CHLRE_17g746997v5, alcohol dehydrogenase, Chlamydomonas reinhardtii

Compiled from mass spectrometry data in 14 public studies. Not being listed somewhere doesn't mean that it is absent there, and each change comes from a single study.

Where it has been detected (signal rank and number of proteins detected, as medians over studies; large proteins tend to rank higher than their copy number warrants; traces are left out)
cultured cells  no. 320 of 2600 (11 studies, middle half 190 to 480)

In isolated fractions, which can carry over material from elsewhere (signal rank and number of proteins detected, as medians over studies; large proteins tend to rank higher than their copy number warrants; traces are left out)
cultured cells, thylakoids  no. 160 of 2200 (1 study)
cultured cells, membranes  no. 170 of 1800 (1 study)

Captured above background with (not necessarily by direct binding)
uL5c-HA pull-down vs untagged control, both after 15 min at 40 °C, in anti-HA pull-downs of plastid ribosomes (uL5c-HA) from Chlamydomonas reinhardtii CC-1690 cells vs anti-HA pull-downs from Chlamydomonas reinhardtii CC-1690 cells without HA-tagged protein: 12-fold (n=3)
uL5c-HA pull-down vs untagged control, both after 180 min at 40 °C, in anti-HA pull-downs of plastid ribosomes (uL5c-HA) from Chlamydomonas reinhardtii CC-1690 cells vs anti-HA pull-downs from Chlamydomonas reinhardtii CC-1690 cells without HA-tagged protein: 30-fold (n=3)